## Protein content of the rat neocortex after saline perfusion (1 to 467 of 3272)

Adult rats received general anesthesia or sedation with midazolam, dexmedetomidine, isoflurane or desflurane, or served as controls. The animals were perfused with saline to remove blood, and the neocortex of the right hemisphere was dissected and extracted with deoxycholate. This page pools control and anesthetic-treated animals to describe the tissue as a whole.

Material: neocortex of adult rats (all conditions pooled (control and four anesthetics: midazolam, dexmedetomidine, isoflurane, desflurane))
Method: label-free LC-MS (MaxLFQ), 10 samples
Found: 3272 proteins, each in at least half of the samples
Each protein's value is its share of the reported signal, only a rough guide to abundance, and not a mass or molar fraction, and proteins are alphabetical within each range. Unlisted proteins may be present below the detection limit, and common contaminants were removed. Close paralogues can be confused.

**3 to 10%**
Actg1 Actin, cytoplasmic 2 [P63259]
Tuba1b Tubulin alpha-1B chain [Q6P9V9]
Tubb4b Tubulin beta-4B chain [Q6P9T8]

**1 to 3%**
Aldoa Fructose-bisphosphate aldolase A [P05065]
Atp1a2 Sodium/potassium-transporting ATPase subunit alpha-2 [P06686]
Atp1a3 Sodium/potassium-transporting ATPase subunit alpha-3 [P06687]
Atp5f1b ATP synthase F(1) complex catalytic subunit beta, mitochondrial [P10719]
Ckb Creatine kinase B-type [P07335]
Cltc Clathrin heavy chain 1 [P11442]
Dpysl2 Dihydropyrimidinase-related protein 2 [P47942]
Gapdh Glyceraldehyde-3-phosphate dehydrogenase [P04797]
Mbp Myelin basic protein [P02688]
Plp1 Myelin proteolipid protein [P60203]
Sptan1 Spectrin alpha chain, non-erythrocytic 1 [P16086]

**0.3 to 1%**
Aco2 Aconitate hydratase, mitochondrial [Q9ER34]
Atp1a1 Sodium/potassium-transporting ATPase subunit alpha-1 [P06685]
Atp1b1 Sodium/potassium-transporting ATPase subunit beta-1 [P07340]
Atp5f1a ATP synthase F(1) complex subunit alpha, mitochondrial [P15999]
Calm3/Calm2/Calm1 Calmodulin-3 [P0DP31]
Camk2a Calcium/calmodulin-dependent protein kinase type II subunit alpha [P11275]
Camk2b Calcium/calmodulin-dependent protein kinase type II subunit beta [P08413]
Cnp 2',3'-cyclic-nucleotide 3'-phosphodiesterase [P13233]
Crmp1 Dihydropyrimidinase-related protein 1 [Q62950]
Cs Citrate synthase, mitochondrial [Q8VHF5]
Dnm1 Dynamin-1 [P21575]
Dync1h1 Cytoplasmic dynein 1 heavy chain 1 [M0R9X8]
Eef1a1 Elongation factor 1-alpha 1 [P62630]
Eno1 Alpha-enolase [P04764]
Eno2 Gamma-enolase [P07323]
Glul Glutamine synthetase [P09606]
Gnao1 Guanine nucleotide-binding protein G(o) subunit alpha [P59215]
Got2 Aspartate aminotransferase, mitochondrial [P00507]
Hk1 Hexokinase-1 [P05708]
Hsp90ab1 Heat shock protein HSP 90-beta [P34058]
Hspa8 Heat shock cognate 71 kDa protein [P63018]
Ina Alpha-internexin [P23565]
Ldhb L-lactate dehydrogenase B chain [P42123]
Map1a Microtubule-associated protein 1A [P34926]
Map2 Microtubule-associated protein [F1LNK0]
Mdh1 Malate dehydrogenase, cytoplasmic [O88989]
Mdh2 Malate dehydrogenase, mitochondrial [P04636]
Nefm Neurofilament medium polypeptide [P12839]
Nsf Vesicle-fusing ATPase [Q9QUL6]
Pebp1 Phosphatidylethanolamine-binding protein 1 [P31044]
Pgk1 Phosphoglycerate kinase 1 [P16617]
Pkm Pyruvate kinase PKM [P11980]
Ppia Peptidyl-prolyl cis-trans isomerase A [P10111]
Slc1a2 Excitatory amino acid transporter 2 [P31596]
Slc25a5 ADP/ATP translocase 2 [Q09073]
Sptbn1 Spectrin beta chain [G3V6S0]
Stxbp1 Syntaxin-binding protein 1 [P61765]
Syn1 Synapsin-1 [P09951]
Tpi1 Triosephosphate isomerase [P48500]
Tubb2a Tubulin beta-2A chain [P85108]
Tubb3 Tubulin beta-3 chain [Q4QRB4]
Tubb5 Tubulin beta-5 chain [P69897]
Uchl1 Ubiquitin carboxyl-terminal hydrolase isozyme L1 [Q00981]
Ywhae 14-3-3 protein epsilon [P62260]
Ywhaz 14-3-3 protein zeta/delta [P63102]

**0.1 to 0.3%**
Actc1 Actin, alpha cardiac muscle 1 [P68035]
Actn1 Alpha-actinin-1 [Q9Z1P2]
Aldoc Fructose-bisphosphate aldolase C [P09117]
Amph Amphiphysin [O08838]
Ank2 Ankyrin 2 [F1M9N9]
Ap2a1 AP-2 complex subunit alpha [D3ZUY8]
Ap2a2 AP-2 complex subunit alpha-2 [P18484]
Ap2b1 AP-2 complex subunit beta [P62944]
Ap2m1 AP-2 complex subunit mu [P84092]
Atp2a2 Sarcoplasmic/endoplasmic reticulum calcium ATPase 2 [P11507]
Atp2b1 Plasma membrane calcium-transporting ATPase 1 [P11505]
Atp2b2 Plasma membrane calcium-transporting ATPase 2 [P11506]
Atp5pd ATP synthase peripheral stalk subunit d, mitochondrial [P31399]
Atp5po ATP synthase peripheral stalk subunit OSCP, mitochondrial [Q06647]
Atp6v1a V-type proton ATPase catalytic subunit A [D4A133]
Atp6v1b2 V-type proton ATPase subunit B, brain isoform [P62815]
Basp1 Brain acid soluble protein 1 [Q05175]
Bsn Protein bassoon [O88778]
Ca2 Carbonic anhydrase 2 [P27139]
Cfl1 Cofilin-1 [P45592]
Ckmt1 Creatine kinase U-type, mitochondrial [P25809]
Cntn1 Contactin-1 [Q63198]
Cox4i1 Cytochrome c oxidase subunit 4 isoform 1, mitochondrial [P10888]
Cox5a Cytochrome c oxidase subunit 5A, mitochondrial [P11240]
Cycs Cytochrome c, somatic [P62898]
Dlat Dihydrolipoyllysine-residue acetyltransferase component of pyruvate dehydrogenase complex, mitochondrial [P08461]
Dld Dihydrolipoyl dehydrogenase, mitochondrial [Q6P6R2]
Dnm1l Dynamin-1-like protein [O35303]
Eef1a2 Elongation factor 1-alpha 2 [P62632]
Epb41l3 Erythrocyte membrane protein band 4.1-like 3 [A0A0G2K1Q9]
Fscn1 Fascin [P85845]
Gda Guanine deaminase [Q9WTT6]
Gdi1 Rab GDP dissociation inhibitor alpha [P50398]
Gfap Glial fibrillary acidic protein [P47819]
Glud1 Glutamate dehydrogenase 1, mitochondrial [P10860]
Gnb1 Guanine nucleotide-binding protein G(I)/G(S)/G(T) subunit beta-1 [P54311]
Gnb2 Guanine nucleotide-binding protein G(I)/G(S)/G(T) subunit beta-2 [P54313]
Got1 Aspartate aminotransferase, cytoplasmic [P13221]
Gpi Glucose-6-phosphate isomerase [Q6P6V0]
Gpm6a Neuronal membrane glycoprotein M6-a [Q812E9]
Gstm7 Glutathione S-transferase Mu 7 [P08009]
H2ac18 Histone H2A type 2-A [P0CC09]
H4c2 Histone H4 [P62804]
Hba1 Hemoglobin subunit alpha-1/2 [P01946]
Hist1h2bl Histone H2B type 1 [Q00715]
Hsp90aa1 Heat shock protein HSP 90-alpha [P82995]
Hspa12a Heat shock 70 kDa protein 12A [D3ZC55]
Hspd1 60 kDa heat shock protein, mitochondrial [P63039]
Idh3a Isocitrate dehydrogenase [NAD] subunit alpha, mitochondrial [Q99NA5]
Idh3B Isocitrate dehydrogenase [NAD] subunit beta, mitochondrial [Q68FX0]
Ldha L-lactate dehydrogenase A chain [P04642]
Map1b Microtubule-associated protein 1B [P15205]
Map6 Microtubule-associated protein 6 [Q63560]
Mapt Microtubule-associated protein tau [P19332]
Mif Macrophage migration inhibitory factor [P30904]
Mog Myelin-oligodendrocyte glycoprotein [Q63345]
Mt-co2 Cytochrome c oxidase subunit 2 [P00406]
Napb Beta-soluble NSF attachment protein [P85969]
Ncam1 Neural cell adhesion molecule 1 [A0A0G2K0M8]
Ndrg2 Protein NDRG2 [Q8VBU2]
Ndufs1 NADH-ubiquinone oxidoreductase 75 kDa subunit, mitochondrial [Q66HF1]
Nefh Neurofilament heavy polypeptide [P16884]
Nefl Neurofilament light polypeptide [P19527]
Nme1 Nucleoside diphosphate kinase A [Q05982]
Ogdh 2-oxoglutarate dehydrogenase complex component E1 [Q5XI78]
P11517 Hemoglobin subunit beta-2
Pacsin1 Protein kinase C and casein kinase substrate in neurons protein 1 [Q9Z0W5]
Pdha1 Pyruvate dehydrogenase E1 component subunit alpha, somatic form, mitochondrial [P26284]
Pdhb Pyruvate dehydrogenase E1 component subunit beta, mitochondrial [P49432]
Pfkm ATP-dependent 6-phosphofructokinase, muscle type [P47858]
Pfkp ATP-dependent 6-phosphofructokinase, platelet type [P47860]
Pgam1 Phosphoglycerate mutase 1 [P25113]
Plec Plectin [P30427]
Ppp2r1a Protein phosphatase 2 scaffold subunit A alpha [Q5XI34]
Ppp3ca Protein phosphatase 3 catalytic subunit alpha [P63329]
Prdx2 Peroxiredoxin-2 [P35704]
Prdx6 Peroxiredoxin-6 [O35244]
Pygb Glycogen phosphorylase, brain form [P53534]
Rab3a Ras-related protein Rab-3A [P63012]
Rps27a Ubiquitin-ribosomal protein eS31 fusion protein [P62982]
Rtn1 Reticulon-1 [Q64548]
Septin5 Septin-5 [Q9JJM9]
Septin7 Septin-7 [Q9WVC0]
Sh3gl2 Endophilin-A1 [O35179]
Slc12a5 Solute carrier family 12 member 5 [Q63633]
Slc1a3 Excitatory amino acid transporter 1 [P24942]
Slc25a12 Electrogenic aspartate/glutamate antiporter SLC25A12, mitochondrial [F1LX07]
Slc25a3 Solute carrier family 25 member 3 [P16036]
Slc25a4 ADP/ATP translocase 1 [Q05962]
Snap25 Synaptosomal-associated protein 25 [P60881]
Snap91 Synaptosome associated protein 91 [A0A0G2K0B6]
Snca Alpha-synuclein [P37377]
Sncb Beta-synuclein [Q63754]
Sptbn2 Spectrin beta chain, non-erythrocytic 2 [Q9QWN8]
Stx1a Syntaxin-1A [P32851]
Stx1b Syntaxin-1B [P61265]
Sucla2 Succinyl-CoA ligase subunit beta [F1LM47]
Syn2 Synapsin-2 [Q63537]
Syp Synaptophysin [P07825]
Syt1 Synaptotagmin-1 [P21707]
Thy1 Thy-1 membrane glycoprotein [P01830]
Tnr Tenascin-R [Q05546]
Tpm3 Tropomyosin alpha-3 chain [Q63610]
Tppp Tubulin polymerization-promoting protein [D3ZQL7]
Tuba1a/Tuba3a Tubulin alpha-1A chain [P68370]
Tuba4a Tubulin alpha-4A chain [Q5XIF6]
Tubb4a [B4F7C2]
Uba1 Ubiquitin-like modifier-activating enzyme 1 [Q5U300]
Uqcrc1 Cytochrome b-c1 complex subunit 1, mitochondrial [Q68FY0]
Uqcrc2 Cytochrome b-c1 complex subunit 2, mitochondrial [P32551]
Vcp Transitional endoplasmic reticulum ATPase [P46462]
Vdac1 Non-selective voltage-gated ion channel VDAC1 [Q9Z2L0]
Vsnl1 Visinin-like protein 1 [P62762]
Ywhab 14-3-3 protein beta/alpha [P35213]
Ywhag 14-3-3 protein gamma [P61983]
Ywhah 14-3-3 protein eta [P68511]

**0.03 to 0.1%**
A0A0G2JSW3
A0A0G2K3Q5
A0A140TAA1
Aak1 AP2-associated protein kinase 1 [P0C1X8]
Aars1 Alanine--tRNA ligase, cytoplasmic [P50475]
Abat 4-aminobutyrate aminotransferase, mitochondrial [P50554]
Acat1 Acetyl-CoA acetyltransferase, mitochondrial [P17764]
Acly ATP-citrate synthase [P16638]
Acot7 Cytosolic acyl coenzyme A thioester hydrolase [Q64559]
Acsl6 Long-chain-fatty-acid--CoA ligase 6 [P33124]
Actn4 Actinin alpha 4 [A0A0G2K5U9]
Actr1a Alpha-centractin [P85515]
Actr2 Actin-related protein 2 [Q5M7U6]
Actr3 Actin-related protein 3 [Q4V7C7]
Add1 Alpha-adducin [D3ZZ99]
Add2 Beta-adducin [Q05764]
Ahcyl1 S-adenosylhomocysteine hydrolase-like protein 1 [B5DFN2]
Ak1 Adenylate kinase isoenzyme 1 [P39069]
Akr1a1 Aldo-keto reductase family 1 member A1 [P51635]
Akr1b1 Aldo-keto reductase family 1 member B1 [P07943]
Alb Albumin [P02770]
Aldh5a1 Succinate-semialdehyde dehydrogenase, mitochondrial [P51650]
Anxa5 Annexin A5 [P14668]
Ap1b1 AP-1 complex subunit beta-1 [P52303]
Ap3b2 AP-3 complex subunit beta [D4AE00]
Apoe Apolipoprotein E [P02650]
Aqp4 Aquaporin-4 [P47863]
Arf1/Arf3 ADP-ribosylation factor 1 [P84079]
Arf5 ADP-ribosylation factor 5 [P84083]
Arhgdia Rho GDP-dissociation inhibitor 1 [Q5XI73]
Arpc1a Actin-related protein 2/3 complex subunit 1A [Q99PD4]
Arpc2 Actin-related protein 2/3 complex subunit 2 [P85970]
Asrgl1 Isoaspartyl peptidase/L-asparaginase [Q8VI04]
Atl1 Atlastin-1 [Q6PST4]
Atp1b2 Sodium/potassium-transporting ATPase subunit beta-2 [P13638]
Atp2b3 Plasma membrane calcium-transporting ATPase 3 [Q64568]
Atp2b4 Plasma membrane calcium-transporting ATPase 4 [Q64542]
Atp5f1c ATP synthase F(1) complex subunit gamma, mitochondrial [P35435]
Atp5f1d ATP synthase F(1) complex subunit delta, mitochondrial [P35434]
Atp5me ATP synthase F(0) complex subunit e, mitochondrial [P29419]
Atp5mg ATP synthase F(0) complex subunit g, mitochondrial [Q6PDU7]
Atp5pb ATP synthase peripheral stalk subunit b, mitochondrial [P19511]
Atp5pf ATP synthase peripheral stalk subunit F6, mitochondrial [P21571]
Atp6v0a1 V-type proton ATPase 116 kDa subunit a 1 [P25286]
Atp6v0d1 V-type proton ATPase subunit [Q5M7T6]
Atp6v1c1 V-type proton ATPase subunit C 1 [Q5FVI6]
Atp6v1d V-type proton ATPase subunit D [Q6P503]
Atp6v1e1 V-type proton ATPase subunit E 1 [Q6PCU2]
Atp6v1g2 V-type proton ATPase subunit G [Q8R2H0]
Atp6v1h V-type proton ATPase subunit H [A0A0G2K9J2]
Baiap2 BAR/IMD domain-containing adapter protein 2 [Q6GMN2]
Bcan Brevican core protein [G3V8G4]
Bin1 Myc box-dependent-interacting protein 1 [O08839]
Cacna2d1 Voltage-dependent calcium channel subunit alpha-2/delta-1 [P54290]
Cadm2 Cell adhesion molecule 2 [Q1WIM2]
Cadm3 Cell adhesion molecule 3 [Q1WIM3]
Cadps Calcium-dependent secretion activator 1 [Q62717]
Calr Calreticulin [P18418]
Camk2d Calcium/calmodulin-dependent protein kinase type II subunit delta [P15791]
Camk2g Calcium/calmodulin-dependent protein kinase type II subunit gamma [P11730]
Camkv CaM kinase-like vesicle-associated protein [Q63092]
Cand1 Cullin-associated NEDD8-dissociated protein 1 [P97536]
Canx Calnexin [P35565]
Cap1 Adenylyl cyclase-associated protein 1 [Q08163]
Cap2 Adenylyl cyclase-associated protein 2 [P52481]
Capza2 F-actin-capping protein subunit alpha-2 [Q3T1K5]
Capzb F-actin-capping protein subunit beta [Q5XI32]
Cct2 T-complex protein 1 subunit beta [Q5XIM9]
Cct3 T-complex protein 1 subunit gamma [Q6P502]
Cct4 T-complex protein 1 subunit delta [Q7TPB1]
Cct5 T-complex protein 1 subunit epsilon [Q68FQ0]
Cct6a T-complex protein 1 subunit zeta [Q3MHS9]
Cct7 T-complex protein 1 subunit eta [D4AC23]
Cct8 T-complex protein 1 subunit theta [D4ACB8]
Cdc42 Cell division control protein 42 homolog [Q8CFN2]
Cfl2 Cofilin 2 [M0RC65]
Cisd1 CDGSH iron-sulfur domain-containing protein 1 [B0K020]
Clta Clathrin light chain A [P08081]
Cltb Clathrin light chain B [P08082]
Cnrip1 CB1 cannabinoid receptor-interacting protein 1 [Q5M7A7]
Coro1a Coronin-1A [Q91ZN1]
Cox5b Cytochrome c oxidase subunit 5B, mitochondrial [P12075]
Cox6a1 Cytochrome c oxidase subunit 6A1, mitochondrial [P10818]
Cox6b1 [D3ZD09]
Cox6c2 Cytochrome c oxidase subunit 6C-2 [P11951]
Cplx2 Complexin-2 [P84087]
Crym Ketimine reductase mu-crystallin [Q9QYU4]
Ctbp1 C-terminal-binding protein 1 [Q9Z2F5]
Ctnnb1 Catenin beta-1 [Q9WU82]
Cyc1 Cytochrome c-1 [D3ZFQ8]
Cyfip2 Cytoplasmic FMR1-interacting protein [A0A0G2JT63]
Dbn1 Drebrin [A0A0H2UHL9]
Dclk1 Doublecortin-like kinase 1 [A0A1W2Q6Q2]
Dctn1 Dynactin subunit 1 [P28023]
Dctn2 Dynactin subunit 2 [Q6AYH5]
Ddah1 N(G),N(G)-dimethylarginine dimethylaminohydrolase 1 [O08557]
Dlg2 Disks large homolog 2 [Q63622]
Dlg4 Disks large homolog 4 [P31016]
Dlst Dihydrolipoyllysine-residue succinyltransferase component of 2-oxoglutarate dehydrogenase complex, mitochondrial [Q01205]
Dmxl2 Dmx-like 2 [F1M3W5]
Dnajc6 Auxilin [A0A0G2JY26]
Dpysl3 Dihydropyrimidinase-related protein 3 [Q62952]
Dpysl4 Dihydropyrimidinase-related protein 4 [Q62951]
Dpysl5 Dihydropyrimidinase-related protein 5 [Q9JHU0]
Dstn Destrin [Q7M0E3]
Dynll1 Dynein light chain 1, cytoplasmic [P63170]
Dynll2 Dynein light chain 2, cytoplasmic [Q78P75]
Eef1g Elongation factor 1-gamma [Q68FR6]
Eef2 Elongation factor 2 [P05197]
Efhd2 EF-hand domain-containing protein D2 [Q4FZY0]
Ehd3 EH domain-containing protein 3 [Q8R491]
Eif4a2 Eukaryotic initiation factor 4A-II [Q5RKI1]
Eif5a Eukaryotic translation initiation factor 5A-1 [Q3T1J1]
Epb41l1 Band 4.1-like protein 1 [Q9WTP0]
Epb41l2 Erythrocyte membrane protein band 4.1-like 2 [D3ZAY7]
Fasn Fatty acid synthase [P12785]
Fh Fumarate hydratase, mitochondrial [P14408]
Fkbp1a Peptidyl-prolyl cis-trans isomerase FKBP1A [Q62658]
Gad2 Glutamate decarboxylase 2 [Q05683]
Gap43 Neuromodulin [P07936]
Gdi2 Rab GDP dissociation inhibitor beta [P50399]
Ggt7 Glutathione hydrolase 7 [Q99MZ4]
Gja1 Gap junction alpha-1 protein [P08050]
Glo1 Lactoylglutathione lyase [Q6P7Q4]
Gls Glutaminase kidney isoform, mitochondrial [P13264]
Gnaq Guanine nucleotide-binding protein subunit alpha [D4AE68]
Gng2 Guanine nucleotide-binding protein subunit gamma [M0RBJ0]
Gpd1 Glycerol-3-phosphate dehydrogenase [NAD(+)], cytoplasmic [O35077]
Gpm6b Glycoprotein m6b [A0A0G2JZB8]
Gria2 Glutamate receptor [F1LNE4]
Gsta3 Glutathione S-transferase alpha-3 [P04904]
Gstm1 Glutathione S-transferase Mu 1 [P04905]
Gstp1 Glutathione S-transferase P [P04906]
H1f2 H1.2 linker histone, cluster member [A0A0G2K654]
H3-3b Histone H3.3 [P84245]
Hadha Trifunctional enzyme subunit alpha, mitochondrial [Q64428]
Hapln1 Hyaluronan and proteoglycan link protein 1 [P03994]
Hint1 Adenosine 5'-monophosphoramidase HINT1 [P62959]
Hnrnpa2b1 Heterogeneous nuclear ribonucleoproteins A2/B1 [A7VJC2]
Hnrnpa3 Heterogeneous nuclear ribonucleoprotein A3 [Q6URK4]
Hnrnpk Heterogeneous nuclear ribonucleoprotein K [P61980]
Hnrnpu Heterogeneous nuclear ribonucleoprotein U [Q6IMY8]
Homer1 Homer protein homolog 1 [Q9Z214]
Hpcal1 Hippocalcin-like protein 1 [P62749]
Hsp90b1 Endoplasmin [Q66HD0]
Hspa4 Heat shock 70 kDa protein 4 [O88600]
Hspa4l Heat shock 70 kDa protein 4L [F7F2F3]
Hspa5 Endoplasmic reticulum chaperone BiP [P06761]
Hspa9 Stress-70 protein, mitochondrial [P48721]
Hspe1 10 kDa heat shock protein, mitochondrial [P26772]
Hsph1 Heat shock protein 105 kDa [Q66HA8]
Icam5 Intercellular adhesion molecule 5 [D4A435]
Idh3g Isocitrate dehydrogenase [NAD] subunit gamma 1, mitochondrial [P41565]
Immt MICOS complex subunit Mic60 [Q3KR86]
Kcnab2 Voltage-gated potassium channel subunit beta-2 [P62483]
Kpnb1 Importin subunit beta-1 [P52296]
Lasp1 LIM and SH3 domain protein 1 [Q99MZ8]
Letm1 Mitochondrial proton/calcium exchanger protein [Q5XIN6]
Lgi1 Leucine-rich glioma-inactivated protein 1 [Q8K4Y5]
LOC685596 Cytochrome b-c1 complex subunit 7 [B2RYS2]
Lsamp Limbic system-associated membrane protein [Q62813]
Mag Myelin-associated glycoprotein [P07722]
Map2k1 Dual specificity mitogen-activated protein kinase kinase 1 [Q01986]
Map4 Microtubule-associated protein [A0A0G2JW88]
Mapk1 Mitogen-activated protein kinase 1 [P63086]
Mapre3 Microtubule-associated protein RP/EB family member 3 [Q5XIT1]
Marcks Myristoylated alanine-rich C-kinase substrate [P30009]
Matr3 Matrin-3 [P43244]
Me3 Malic enzyme [F1M5N4]
Myh10 Myosin-10 [Q9JLT0]
Myo5a Unconventional myosin-Va [A0A0G2K9X3]
Napa Alpha-soluble NSF attachment protein [P54921]
Napg Gamma-soluble NSF attachment protein [A0A0G2K350]
Ncan Neurocan core protein [P55067]
Ncdn Neurochondrin [O35095]
Nckap1 Nck-associated protein 1 [P55161]
Ndufa10 NADH dehydrogenase [ubiquinone] 1 alpha subcomplex subunit 10, mitochondrial [Q561S0]
Ndufa4 [B2RZD6]
Ndufa9 NADH dehydrogenase [ubiquinone] 1 alpha subcomplex subunit 9, mitochondrial [Q5BK63]
Ndufb10 NADH dehydrogenase [ubiquinone] 1 beta subcomplex subunit 10 [D4A0T0]
Ndufs2 NADH dehydrogenase [ubiquinone] iron-sulfur protein 2, mitochondrial [Q641Y2]
Ndufs3 NADH dehydrogenase [ubiquinone] iron-sulfur protein 3, mitochondrial [D3ZG43]
Ndufv1 NADH dehydrogenase [ubiquinone] flavoprotein 1, mitochondrial [Q5XIH3]
Nfasc Neurofascin [P97685]
Nipsnap1 Nipsnap homolog 1 [G3V728]
Nme2 Nucleoside diphosphate kinase B [P19804]
Npepps Aminopeptidase [F1M9V7]
Nptn Neuroplastin [P97546]
Omg Oligodendrocyte-myelin glycoprotein [F7EYB9]
Opa1 Dynamin-like GTPase OPA1, mitochondrial [Q2TA68]
Opcml Opioid-binding protein/cell adhesion molecule [P32736]
Otub1 Ubiquitin thioesterase OTUB1 [B2RYG6]
Oxct1 Succinyl-CoA:3-ketoacid coenzyme A transferase 1, mitochondrial [B2GV06]
Oxr1 Oxidation resistance protein 1 [A0A0G2K7Y2]
P56571 ES1 protein homolog, mitochondrial
Palm Paralemmin-1 [Q920Q0]
Park7 Parkinson disease protein 7 homolog [O88767]
Pc Pyruvate carboxylase, mitochondrial [P52873]
Pcbp2 Poly(RC) binding protein 2 [Q6AYU5]
Pclo Protein piccolo [Q9JKS6]
Pcmt1 Protein-L-isoaspartate(D-aspartate) O-methyltransferase [P22062]
Pde2a cGMP-dependent 3',5'-cyclic phosphodiesterase [Q01062]
Pdia3 Protein disulfide-isomerase A3 [P11598]
Pea15 Astrocytic phosphoprotein PEA-15 [Q5U318]
Pfn1 Profilin-1 [P62963]
Pgm1 Phosphoglucomutase-1 [P38652]
Pgm3 Phosphoacetylglucosamine mutase [B2RYN0]
Phb1 Prohibitin 1 [P67779]
Phb2 Prohibitin-2 [Q5XIH7]
Phf24 PHD finger protein 24 [D3ZB78]
Pitpna Phosphatidylinositol transfer protein alpha isoform [P16446]
Plcb1 1-phosphatidylinositol 4,5-bisphosphate phosphodiesterase beta-1 [P10687]
Pnp Purine nucleoside phosphorylase [P85973]
Ppp1cb Serine/threonine-protein phosphatase PP1-beta catalytic subunit [P62142]
Ppp2ca Serine/threonine-protein phosphatase 2A catalytic subunit alpha isoform [P63331]
Ppp3r1 Calcineurin subunit B type 1 [P63100]
Prdx1 Peroxiredoxin-1 [Q63716]
Prdx3 Thioredoxin-dependent peroxide reductase, mitochondrial [Q9Z0V6]
Prdx5 Peroxiredoxin-5, mitochondrial [Q9R063]
Prkacb cAMP-dependent protein kinase catalytic subunit beta [P68182]
Prkar2b cAMP-dependent protein kinase type II-beta regulatory subunit [P12369]
Prkcb Protein kinase C beta type [P68403]
Prkcg Protein kinase C gamma type [P63319]
Psap Prosaposin [P10960]
Psat1 Phosphoserine aminotransferase [A0A0G2K931]
Psd3 Pleckstrin and Sec7 domain containing 3 [D4A404]
Ptprz1 Receptor-type tyrosine-protein phosphatase zeta [Q62656]
Pygm Glycogen phosphorylase, muscle form [P09812]
Qdpr Dihydropteridine reductase [P11348]
Rab10 Ras-related protein Rab-10 [P35281]
Rab11b/Rab11a Ras-related protein Rab-11B [O35509]
Rab14 Ras-related protein Rab-14 [P61107]
Rab1A Ras-related protein Rab-1A [Q6NYB7]
Rab2a small monomeric GTPase [F1LP82]
Rab3c Ras-related protein Rab-3C [P62824]
Rab6a Ras-related protein Rab-6A [Q9WVB1]
Rab7a Ras-related protein Rab-7a [P09527]
Rac1 Ras-related C3 botulinum toxin substrate 1 [Q6RUV5]
Ran/Rasl2-9 GTP-binding nuclear protein Ran [P62828]
Rap1gds1 Rap1 GTPase-GDP dissociation stimulator 1 [A0A0G2K1D2]
Rhoa Transforming protein RhoA [P61589]
Rph3a Rabphilin-3A [P47709]
Rtn3 Reticulon-3 [Q6RJR6]
Rtn4 Reticulon-4 [Q9JK11]
S100b Protein S100-B [P04631]
Scrn1 Secernin-1 [Q6AY84]
Sdha Succinate dehydrogenase [ubiquinone] flavoprotein subunit, mitochondrial [Q920L2]
Sdhb Succinate dehydrogenase [ubiquinone] iron-sulfur subunit, mitochondrial [P21913]
Septin11 Septin-11 [B3GNI6]
Septin2 Septin-2 [Q91Y81]
Septin3 Neuronal-specific septin-3 [Q9WU34]
Septin8 Septin [A0A0G2K7G7]
Sfxn3 Sideroflexin-3 [Q9JHY2]
Sh3glb2 Endophilin-B2 [Q5PPJ9]
Sirpa Tyrosine-protein phosphatase non-receptor type substrate 1 [P97710]
Sirt2 NAD-dependent protein deacetylase [A0A0G2JWM2]
Slc17a7 Vesicular glutamate transporter 1 [Q62634]
Slc25a11 Mitochondrial 2-oxoglutarate/malate carrier protein [P97700]
Slc25a22 Mitochondrial glutamate carrier 1 [A0A0G2K5L2]
Slc3a2 Amino acid transporter heavy chain SLC3A2 [A0A0H2UHQ0]
Slc4a4 Electrogenic sodium bicarbonate cotransporter 1 [Q9JI66]
Slc8a2 Sodium/calcium exchanger 2 [P48768]
Sod1 Superoxide dismutase [Cu-Zn] [P07632]
Sod2 Superoxide dismutase [Mn], mitochondrial [P07895]
Srcin1 SRC kinase signaling inhibitor 1 [Q9QXY2]
Stip1 Stress-induced-phosphoprotein 1 [O35814]
Stmn1 Stathmin [P13668]
Suclg1 Succinate--CoA ligase [ADP/GDP-forming] subunit alpha, mitochondrial [P13086]
Sv2a Synaptic vesicle glycoprotein 2A [Q02563]
Sv2b Synaptic vesicle glycoprotein 2B [Q63564]
Syngap1 Ras/Rap GTPase-activating protein SynGAP [Q9QUH6]
Synj1 Synaptojanin-1 [Q62910]
Tagln3 Transgelin-3 [P37805]
Tcp1 T-complex protein 1 subunit alpha [P28480]
Tkt Transketolase [P50137]
Tomm70 Mitochondrial import receptor subunit TOM70 [Q75Q39]
Tufm Elongation factor Tu, mitochondrial [P85834]
Txn Thioredoxin [P11232]
Ube2n Ubiquitin-conjugating enzyme E2 N [Q9EQX9]
Uqcrfs1 Cytochrome b-c1 complex subunit Rieske, mitochondrial [P20788]
Uqcrh Cytochrome b-c1 complex subunit 6, mitochondrial [Q5M9I5]
Uqcrq Cytochrome b-c1 complex subunit 8 [Q7TQ16]
Usp5 Ubiquitin carboxyl-terminal hydrolase [D3ZVQ0]
Vamp2 Vesicle-associated membrane protein 2 [P63045]
Vapa Vesicle-associated membrane protein-associated protein A [Q9Z270]
Vdac2 Non-selective voltage-gated ion channel VDAC2 [P81155]
Vdac3 Non-selective voltage-gated ion channel VDAC3 [Q9R1Z0]
Vim Vimentin [P31000]
Vps35 Vacuolar protein sorting-associated protein 35 [G3V8A5]
Wdr1 WD repeat-containing protein 1 [Q5RKI0]
Wdr7 WD repeat-containing protein 7 [Q9ERH3]
Ywhaq 14-3-3 protein theta [P68255]

Beyond cytoskeletal and myelin proteins, the top ranks hold abundant synaptic signalling proteins typical of cortical excitatory neurons, such as the CaMKII alpha and beta subunits, synapsin-1 and dynamin-1. The astrocytic glutamate transporter EAAT2 (SLC1A2) and the glial Na/K-ATPase alpha-2 subunit also rank high, reflecting astrocytes' role in clearing synaptic glutamate.